## Neurospora crassa pcb-5 Proteasome subunit beta

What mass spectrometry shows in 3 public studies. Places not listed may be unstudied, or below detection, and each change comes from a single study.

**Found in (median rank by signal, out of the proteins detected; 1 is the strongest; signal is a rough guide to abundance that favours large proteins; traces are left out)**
conidia: rank 680 of 3600 (1 study)
mycelium: rank 790 of 3600 (1 study)
cultured cells: rank 800 of 3200 (2 studies, 680 to 930)